== Short-chain fatty acids in feces of conventionally raised mice given plain water ==

Feces were collected from conventionally raised mice, which carry a normal gut microbiota, receiving plain water as the control for a dietary emulsifier study. Short-chain fatty acids were measured by gas chromatography–mass spectrometry. These acids come mainly from bacterial fermentation of dietary fibre in the large intestine and are an energy source for colon cells.

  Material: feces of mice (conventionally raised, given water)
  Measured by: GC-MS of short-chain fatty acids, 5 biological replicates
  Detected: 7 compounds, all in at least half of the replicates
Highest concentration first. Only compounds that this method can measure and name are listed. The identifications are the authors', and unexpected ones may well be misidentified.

1. Acetic acid
2. Butyric acid
3. Propionic acid
4. Valeric acid
5. Isovaleric acid
6. Hexanoic acid
7. Heptanoic acid

Acetic acid leads, followed by butyric and propionic acids. The branched-chain isovaleric acid comes from bacterial breakdown of amino acids such as leucine and is a minor component, as are the longer hexanoic and heptanoic acids.